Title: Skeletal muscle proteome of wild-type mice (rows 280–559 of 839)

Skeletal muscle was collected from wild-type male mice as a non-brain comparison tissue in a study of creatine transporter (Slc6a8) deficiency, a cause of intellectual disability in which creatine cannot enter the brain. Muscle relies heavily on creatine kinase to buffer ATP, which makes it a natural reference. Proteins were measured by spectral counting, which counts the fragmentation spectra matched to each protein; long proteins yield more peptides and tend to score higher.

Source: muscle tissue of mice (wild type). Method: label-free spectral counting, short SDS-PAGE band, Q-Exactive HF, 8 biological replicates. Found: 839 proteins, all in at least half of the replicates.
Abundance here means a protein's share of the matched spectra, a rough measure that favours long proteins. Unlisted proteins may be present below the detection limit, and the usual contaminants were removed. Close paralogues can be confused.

Pacsin3: 0.021%; Nampt: 0.021%; Cox5b: 0.021%; Mtnd5: 0.021%; Aldh6a1: 0.021%; Prkaca: 0.021%; Dpysl2: 0.021%; Rars1: 0.021%; Snta1: 0.02%; H3c1: 0.02%; Samm50: 0.02%; Fxr1: 0.02%; Cct7: 0.02%; Hspg2: 0.02%; Tkt: 0.019%; Clip1: 0.019%; Tln1: 0.019%; Atl2: 0.019%; Prkar2a: 0.019%; Paics: 0.019%; Prdx5: 0.019%; Acads: 0.019%; Gstm2: 0.018%; Rab10: 0.018%.
Ivd: 0.018%; Serpina1e: 0.018%; Myh3: 0.018%; Hnrnpa2b1: 0.018%; Macrod1: 0.018%; Aifm1: 0.018%; Gatd3: 0.018%; Dclre1a: 0.018%; Ppp1cb: 0.018%; Uqcrfs1: 0.017%; Eif3a: 0.017%; Cct5: 0.017%; Carnmt1: 0.017%; Adh5: 0.017%; Psmd1: 0.017%; Kpnb1: 0.017%; Mtch2: 0.017%; Atp5me: 0.017%; Prkaa2: 0.017%; Prdx3: 0.017%; Rpl5: 0.017%; Capn2: 0.017%; Fhl3: 0.017%; Spr: 0.017%.
Ces1c: 0.017%; Fgb: 0.017%; Sar1b: 0.016%; Capza2: 0.016%; Pcca: 0.016%; Mt-Cyb: 0.016%; Bsg: 0.016%; Eif5a: 0.016%; Msn: 0.016%; Sptan1: 0.016%; Rpl6: 0.016%; Pdhx: 0.016%; Eci1: 0.016%; Aco1: 0.015%; Ndufb10: 0.015%; Rpl7a: 0.015%; Eef1d: 0.015%; Plin4: 0.015%; Cox5a: 0.015%; Flna: 0.015%; Ywhaz: 0.015%; Csde1: 0.015%; Usp5: 0.015%; Dnaja2: 0.015%.
Mthfd1: 0.015%; Taldo1: 0.015%; Capzb: 0.015%; Ahcy: 0.015%; Tcp1: 0.015%; Tmem38a: 0.015%; Hsp90aa1: 0.015%; Decr1: 0.014%; Lonp1: 0.014%; Ndufs5: 0.014%; Sod2: 0.014%; Gbe1: 0.014%; Rps3: 0.014%; Myh6: 0.014%; Pabpc4: 0.014%; Aldoart1: 0.014%; Gc: 0.014%; Gsn: 0.014%; Ndufb5: 0.014%; Smtnl2: 0.014%; Lmcd1: 0.014%; Uqcrb: 0.014%; Me1: 0.014%; Cmya5: 0.014%.
Rpl15: 0.013%; Psmd3: 0.013%; Klhl40: 0.013%; Ola1: 0.013%; Letm1: 0.013%; Lap3: 0.013%; Trap1: 0.013%; Ecpas: 0.013%; Gars1: 0.013%; Arl6ip5: 0.013%; Rack1: 0.013%; Fitm1: 0.013%; Mpz: 0.013%; Echs1: 0.013%; Rpl18: 0.013%; Atp5f1e: 0.012%; Hspb6: 0.012%; Pdpr: 0.012%; Rtn4: 0.012%; Usp14: 0.012%; Cmbl: 0.012%; Vim: 0.012%; Sptbn1: 0.012%; Atp2a2: 0.012%.
Ndufb9: 0.012%; Glrx3: 0.012%; Prdx2: 0.012%; Akr1b10: 0.012%; Ehbp1l1: 0.012%; Vapa: 0.012%; Uggt1: 0.012%; Atp1b2: 0.012%; Tpt1: 0.012%; Camk2g: 0.012%; Glo1: 0.011%; Rpl3l: 0.011%; Sod1: 0.011%; Rpl8: 0.011%; Fasn: 0.011%; Stim1: 0.011%; Rac1: 0.011%; Ddb1: 0.011%; Cap2: 0.011%; Cct8: 0.011%; Dhrs7c: 0.011%; Ube2n: 0.011%; Atp1a1: 0.011%; Mpi: 0.011%.
Prdx6: 0.011%; Psmc3: 0.01%; Ndufa7: 0.01%; Arhgdia: 0.01%; Hacd1: 0.01%; Rpl28: 0.01%; Anxa7: 0.01%; Fech: 0.01%; Sypl2: 0.01%; Psmc2: 0.01%; Pgp: 0.01%; Kng1: 0.01%; Abce1: 0.01%; Psma3: 0.0098%; Uqcr10: 0.0097%; Or8a1: 0.0097%; Rps18: 0.0097%; Sdhc: 0.0096%; Pebp1: 0.0096%; Acyp2: 0.0096%; Chchd3: 0.0096%; Psma1: 0.0096%; Aimp1: 0.0096%; Nap1l4: 0.0096%.
Rplp0: 0.0096%; Psmd12: 0.0096%; Fgg: 0.0096%; Myh9: 0.0095%; Bcat2: 0.0094%; Sars1: 0.0094%; Ndufa13: 0.0091%; Ndufb11: 0.0091%; Ndufb8: 0.009%; Ndufb7: 0.009%; Ndufs8: 0.009%; Hnrnpu: 0.009%; Surf4: 0.009%; Capns1: 0.009%; Sms: 0.0089%; Cul5: 0.0089%; Slc16a3: 0.0089%; Rpl14: 0.0088%; Rnh1: 0.0088%; Ces1d: 0.0088%; Cct6a: 0.0085%; Ndufa5: 0.0084%; Eif4b: 0.0084%; Ppp2r2a: 0.0084%.
Rpl32: 0.0084%; Ndufb4: 0.0084%; Kif5b: 0.0083%; Lgals1: 0.0083%; Idh1: 0.0083%; Jsrp1: 0.0083%; Dbt: 0.0083%; Cdh13: 0.0083%; Map2k3: 0.0083%; Rpn2: 0.0083%; Rab21: 0.0083%; Phb2: 0.0083%; Tuba8: 0.0083%; Vars1: 0.0083%; Ndufs7: 0.0083%; Tmod1: 0.0082%; Ndufb6: 0.0082%; Gdi1: 0.0082%; Ndufc2: 0.0082%; Psmc4: 0.0082%; Tubb5: 0.0078%; Rps5: 0.0078%; Mtnd4: 0.0078%; Tpp2: 0.0078%.
Sh3bgr: 0.0078%; Qdpr: 0.0077%; Rpl13: 0.0077%; Dhdh: 0.0077%; Tars3: 0.0077%; Aars1: 0.0077%; Rpn1: 0.0077%; Psma2: 0.0077%; Ipo5: 0.0077%; Cbr1: 0.0077%; Map2k1: 0.0077%; Capn3: 0.0076%; Serpinc1: 0.0076%; Rtcb: 0.0076%; Tars1: 0.0076%; Scrn3: 0.0076%; Klhl31: 0.0072%; Mtnd1: 0.0071%; Iars2: 0.0071%; Prxl2b: 0.0071%; Opa1: 0.0071%; Phb1: 0.0071%; Oplah: 0.007%; Cox7a1: 0.007%.
Itgb1: 0.007%; Prkar1a: 0.007%; Eef1a1: 0.007%; Ndufs6: 0.007%; Cavin2: 0.007%; Ppp3ca: 0.0069%; Mypn: 0.0069%; Psmd8: 0.0069%; Rpl29: 0.0069%; Hmgb1: 0.0065%; Q9JL90 (Nebulin): 0.0065%; Yars1: 0.0065%; Fkbp1a: 0.0065%; Prelp: 0.0065%; Rpl18a: 0.0065%; Fbp2: 0.0064%; Calu: 0.0064%; Wars1: 0.0064%; Gart: 0.0064%; Ppp5c: 0.0064%; Usp4: 0.0064%; Slc25a5: 0.0064%; Usp15: 0.0064%; Ddost: 0.0064%.
Selenbp1: 0.0064%; Lmnb1: 0.0064%; Actr1b: 0.0064%; Ddx3y: 0.0064%; Rpl12: 0.0063%; Pdia6: 0.0063%; Trip10: 0.0063%; Tst: 0.0063%; Nexn: 0.0063%; Rps2: 0.0063%; Camk2d: 0.0063%; Vps35: 0.0062%; Myom3: 0.0062%; Nsfl1c: 0.0059%; Atp5f1d: 0.0058%; Eml1: 0.0058%.